Rattus norvegicus Hba-a2 (Globin c2) [A0A0G2JSV6]

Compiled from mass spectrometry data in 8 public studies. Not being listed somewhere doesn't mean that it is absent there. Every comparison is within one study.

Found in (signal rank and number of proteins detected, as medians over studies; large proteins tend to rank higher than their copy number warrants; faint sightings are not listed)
right atrium  rank 2 of 5700 (1 study)
left atrium  rank 2 of 5600 (1 study)
left ventricle  rank 9 of 5400 (1 study)
periodontal ligament  rank 4 of 600 (1 study)
right ventricle  rank 12 of 5300 (1 study)
cochlea  rank 310 of 2000 (1 study)
cerebrospinal fluid  rank 230 of 480 (1 study)
neurointermediate lobe of pituitary  rank 1400 of 7800 (1 study)
heart left ventricle  rank 1400 of 3300 (2 studies, 1300 to 1500)

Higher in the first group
left ventricular myocardium of adult male Sprague-Dawley rats; 4 h after 13.5 min ischemia-reperfusion vs early time point, without preconditioning: 1.9x (n=8)

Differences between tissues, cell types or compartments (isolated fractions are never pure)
Rattus norvegicus brain; synaptic vesicle fraction vs synaptosome fraction: 3.4x lower (n=3)